Photoaffinity labelling by Navtemadlin probe 2 in human SJSA-1 osteosarcoma cells compared with drug-only cells (rows 1–120 of 241)

Navtemadlin inhibits the interaction between MDM2 and p53, which releases p53 from MDM2-driven degradation. In this experiment, SJSA-1 osteosarcoma cells, which have wild-type p53 and high MDM2, were treated with a second clickable photoaffinity version of the drug and exposed to UV light so that nearby proteins became covalently tagged. Tagged proteins were then biotinylated by click chemistry and enriched on Neutravidin. The reference cells received Navtemadlin but no probe.

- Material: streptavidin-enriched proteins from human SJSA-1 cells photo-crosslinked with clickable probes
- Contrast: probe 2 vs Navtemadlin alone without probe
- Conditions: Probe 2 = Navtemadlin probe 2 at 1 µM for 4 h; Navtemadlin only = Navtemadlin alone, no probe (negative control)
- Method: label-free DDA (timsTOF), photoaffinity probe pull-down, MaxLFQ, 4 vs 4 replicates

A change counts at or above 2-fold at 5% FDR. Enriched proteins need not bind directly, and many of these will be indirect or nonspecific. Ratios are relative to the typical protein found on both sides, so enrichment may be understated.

Of 1080 proteins compared, 241 were enriched.

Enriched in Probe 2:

| gene | description | factor | same direction in |
| --- | --- | --- | --- |
| VDAC2 | Non-selective voltage-gated ion channel VDAC2 | 21x | 4/4 |
| TMEM97 | Sigma intracellular receptor 2 | 18x | 4/4 |
| VDAC1 | Non-selective voltage-gated ion channel VDAC1 | 13x | 4/4 |
| CKAP4 | Cytoskeleton-associated protein 4 | 12x | 4/4 |
| TOMM22 | Mitochondrial import receptor subunit TOM22 homolog | 9.5x | 4/4 |
| ATP2A2 | Sarcoplasmic/endoplasmic reticulum calcium ATPase 2 | 9.4x | 4/4 |
| BSG | Basigin | 8.7x | 4/4 |
| PGRMC2 | Membrane-associated progesterone receptor component 2 | 8.5x | 4/4 |
| CAV1 | Caveolin-1 | 8x | 4/4 |
| SEC62 | Translocation protein SEC62 | 5.6x | 4/4 |
| SEC63 | Translocation protein SEC63 homolog | 5.6x | 4/4 |
| MT-CO2 | Cytochrome c oxidase subunit 2 | 5.3x | 4/4 |
| PITPNB | Phosphatidylinositol transfer protein beta isoform | 5.1x | 4/4 |
| MDM2 | E3 ubiquitin-protein ligase Mdm2 | 4.8x | 4/4 |
| SUN1 | SUN domain-containing protein 1 | 4.6x | 4/4 |
| CTSD | Cathepsin D | 4.6x | 4/4 |
| TM9SF2 | Transmembrane 9 superfamily member 2 | 4.5x | 4/4 |
| CPT1A | Carnitine O-palmitoyltransferase 1, liver isoform | 4.4x | 4/4 |
| FAF2 | FAS-associated factor 2 | 4.1x | 4/4 |
| ERLIN1 | Erlin-1 | 4x | 4/4 |
| TMX1 | Thioredoxin-related transmembrane protein 1 | 4x | 4/4 |
| BCAP31 | B-cell receptor-associated protein 31 | 3.9x | 4/4 |
| SRPRB | Signal recognition particle receptor subunit beta | 3.9x | 4/4 |
| NDUFB3 | NADH dehydrogenase [ubiquinone] 1 beta subcomplex subunit 3 | 3.8x | 4/4 |
| MBOAT7 | Membrane-bound acylglycerophosphatidylinositol O-acyltransferase MBOAT7 | 3.8x | 4/4 |
| ATL3 | Atlastin-3 | 3.7x | 4/4 |
| ATP5PB | ATP synthase peripheral stalk subunit b, mitochondrial | 3.5x | 4/4 |
| SURF4 | Surfeit locus protein 4 | 3.5x | 4/4 |
| MXRA7 | Matrix-remodeling-associated protein 7 | 3.3x | 4/4 |
| TMPO | Lamina-associated polypeptide 2, isoforms beta/gamma | 3.3x | 4/4 |
| MTCH2 | Mitochondrial carrier homolog 2 | 3.3x | 4/4 |
| GHITM | Growth hormone-inducible transmembrane protein | 3.2x | 4/4 |
| NNT | NAD(P) transhydrogenase, mitochondrial | 3.2x | 4/4 |
| P4HB | Protein disulfide-isomerase | 3.1x | 4/4 |
| RPN1 | Dolichyl-diphosphooligosaccharide--protein glycosyltransferase subunit 1 | 2.8x | 4/4 |
| SLC25A6 | ADP/ATP translocase 3 | 2.8x | 4/4 |
| LRRC59 | Leucine-rich repeat-containing protein 59 | 2.7x | 4/4 |
| REEP5 | Receptor expression-enhancing protein 5 | 2.6x | 4/4 |
| KTN1 | Kinectin | 2.5x | 4/4 |
| SLC25A3 | Solute carrier family 25 member 3 | 2.5x | 4/4 |
| SUMO1 | Small ubiquitin-related modifier 1 | 2.4x | 4/4 |
| CUL4B | Cullin-4B | 2.4x | 4/4 |
| COX20 | Cytochrome c oxidase assembly protein COX20, mitochondrial | 2.3x | 4/4 |
| RAB10 | Ras-related protein Rab-10 | 2.3x | 4/4 |
| SLC25A5 | ADP/ATP translocase 2 | 2.3x | 4/4 |
| RDH11 | Retinol dehydrogenase 11 | 2.3x | 4/4 |
| ITGB1 | Integrin beta-1 | 2.3x | 4/4 |
| RMDN3 | Regulator of microtubule dynamics protein 3 | 2.2x | 4/4 |
| COLEC12 | Collectin-12 | 2.2x | 4/4 |
| SEC61A1 | Protein transport protein Sec61 subunit alpha isoform 1 | 2.2x | 4/4 |
| IKBIP | Inhibitor of nuclear factor kappa-B kinase-interacting protein | 2.2x | 4/4 |
| RER1 | Protein RER1 | 2.2x | 4/4 |
| CANX | Calnexin | 2.1x | 4/4 |
| SLC7A5 | Large neutral amino acids transporter small subunit 1 | 2.1x | 4/4 |
| SLC35E1 | Solute carrier family 35 member E1 | 2.1x | 4/4 |
| DDX39B | Spliceosome RNA helicase DDX39B | 2x | 4/4 |
| ARPC3 | Actin-related protein 2/3 complex subunit 3 | 2x | 4/4 |

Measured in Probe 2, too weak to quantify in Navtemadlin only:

| symbol | description | replicates detected |
| --- | --- | --- |
| GOLIM4 | Golgi integral membrane protein 4 | 4/4 |
| TM9SF3 | Transmembrane 9 superfamily member 3 | 4/4 |
| ATP2C1 | Calcium-transporting ATPase type 2C member 1 | 4/4 |
| EPHX1 | Epoxide hydrolase 1 | 4/4 |
| RTN3 | Reticulon-3 | 4/4 |
| POR | NADPH--cytochrome P450 reductase | 4/4 |
| CLPTM1 | Putative lipid scramblase CLPTM1 | 4/4 |
| SPTLC1 | Serine palmitoyltransferase 1 | 4/4 |
| NDC1 | Nucleoporin NDC1 | 4/4 |
| COMT | Catechol O-methyltransferase | 4/4 |
| SLC35B2 | Adenosine 3'-phospho 5'-phosphosulfate transporter 1 | 4/4 |
| SUGP2 | SURP and G-patch domain-containing protein 2 | 4/4 |
| PCYOX1 | Prenylcysteine oxidase 1 | 4/4 |
| SLC25A10 | Mitochondrial dicarboxylate carrier | 4/4 |
| NDUFA13 | NADH dehydrogenase [ubiquinone] 1 alpha subcomplex subunit 13 | 4/4 |
| AKAP13 | A-kinase anchor protein 13 | 4/4 |
| APOL2 | Apolipoprotein L2 | 4/4 |
| SSR1 | Translocon-associated protein subunit alpha | 4/4 |
| DNAJC1 | DnaJ homolog subfamily C member 1 | 4/4 |
| YIF1A | Protein YIF1A | 4/4 |
| PCYOX1L | Prenylcysteine oxidase 1-like | 4/4 |
| TP53I11 | Tumor protein p53-inducible protein 11 | 4/4 |
| GALNT4 | Polypeptide N-acetylgalactosaminyltransferase 4 | 4/4 |
| ZMPSTE24 | CAAX prenyl protease 1 homolog | 4/4 |
| ANKLE2 | Ankyrin repeat and LEM domain-containing protein 2 | 4/4 |
| SGPL1 | Sphingosine-1-phosphate lyase 1 | 4/4 |
| RTN1 | Reticulon-1 | 4/4 |
| NUCB1 | Nucleobindin-1 | 4/4 |
| LPCAT3 | Lysophospholipid acyltransferase 5 | 4/4 |
| CLCC1 | Chloride channel CLIC-like protein 1 | 4/4 |
| ELP1 | Elongator complex protein 1 | 4/4 |
| CCDC47 | PAT complex subunit CCDC47 | 4/4 |
| RPN2 | Dolichyl-diphosphooligosaccharide--protein glycosyltransferase subunit 2 | 4/4 |
| DEGS1 | Sphingolipid delta(4)-desaturase DES1 | 4/4 |
| GPR107 | Protein GPR107 | 4/4 |
| OXA1L | Mitochondrial inner membrane protein OXA1L | 4/4 |
| DERL1 | Derlin-1 | 4/4 |
| NPTN | Neuroplastin | 4/4 |
| CLPTM1L | Lipid scramblase CLPTM1L | 4/4 |
| OAT | Ornithine aminotransferase, mitochondrial | 4/4 |
| MAP2K3 | Dual specificity mitogen-activated protein kinase kinase 3 | 4/4 |
| SLC25A20 | Mitochondrial carnitine/acylcarnitine carrier protein | 4/4 |
| LDAH | Lipid droplet-associated hydrolase | 4/4 |
| RUSF1 | RUS family member 1 | 4/4 |
| HMOX2 | Heme oxygenase 2 | 4/4 |
| SFXN1 | Sideroflexin-1 | 4/4 |
| STAM | Signal transducing adapter molecule 1 | 4/4 |
| B4GALNT1 | Beta-1,4 N-acetylgalactosaminyltransferase 1 | 4/4 |
| KDSR | 3-ketodihydrosphingosine reductase | 4/4 |
| TMEM245 | Transmembrane protein 245 | 4/4 |
| TIMM17B | Mitochondrial import inner membrane translocase subunit Tim17-B | 4/4 |
| SCCPDH | Saccharopine dehydrogenase-like oxidoreductase | 4/4 |
| VMA12 | Vacuolar ATPase assembly protein VMA12 | 4/4 |
| ATP13A1 | Endoplasmic reticulum transmembrane helix translocase | 4/4 |
| ARHGEF7 | Rho guanine nucleotide exchange factor 7 | 4/4 |
| ESYT2 | Extended synaptotagmin-2 | 4/4 |
| IFITM1 | Interferon-induced transmembrane protein 1 | 4/4 |
| HACD3 | Very-long-chain (3R)-3-hydroxyacyl-CoA dehydratase 3 | 4/4 |
| GPAA1 | GPI-anchor transamidase component GPAA1 | 4/4 |
| SEL1L | Protein sel-1 homolog 1 | 4/4 |
| TMEM259 | Membralin | 4/4 |
| ERGIC1 | Endoplasmic reticulum-Golgi intermediate compartment protein 1 | 4/4 |
| TMEM126A | Transmembrane protein 126A | 4/4 |

Most enriched proteins are abundant ER, nuclear-envelope and mitochondrial membrane proteins, led by VDAC2, TMEM97 and VDAC1, and labelling of them largely persists when the parent drug competes. They therefore reflect general probe reactivity rather than drug binding. MDM2 is clearly enriched above the no-probe control.